**AB hydrolase-1 domain-containing protein (At5g38520), Arabidopsis thaliana**

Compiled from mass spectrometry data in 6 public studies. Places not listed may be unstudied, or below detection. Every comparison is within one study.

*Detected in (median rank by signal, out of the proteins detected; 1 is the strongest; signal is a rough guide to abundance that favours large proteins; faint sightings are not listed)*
leaf epidermis — rank 2600 of 3700 (1 study)

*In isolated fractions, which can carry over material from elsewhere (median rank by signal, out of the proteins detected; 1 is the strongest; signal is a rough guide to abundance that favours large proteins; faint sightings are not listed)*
shoot, thylakoids — rank 220 of 2600 (1 study)

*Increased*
pNHP2 line vs wild type [leaves of 28-day-old Arabidopsis thaliana plants]: 1.5-fold (n=3)
24 h white light vs 0 h (etiolated) [whole seedlings of Arabidopsis thaliana Col-0 grown 3 days in the dark]: 250-fold (n=3)
48 h white light vs 0 h (etiolated) [whole seedlings of Arabidopsis thaliana Col-0 grown 3 days in the dark]: 990-fold (n=3)
72 h white light vs 0 h (etiolated) [whole seedlings of Arabidopsis thaliana Col-0 grown 3 days in the dark]: 1600-fold (n=3)
96 h white light vs 0 h (etiolated) [whole seedlings of Arabidopsis thaliana Col-0 grown 3 days in the dark]: 2200-fold (n=3)

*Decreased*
150 mM NaCl for 2 days vs untreated, in Col-0 [seedlings of Arabidopsis thaliana Col-0]: 2.7-fold (n=3)

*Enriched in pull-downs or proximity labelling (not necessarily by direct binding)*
SWP73A-YFP pull-down vs YFP-only control [anti-GFP pull-downs from three-week-old Arabidopsis thaliana plants]: quantified only in SWP73A bait (n=6)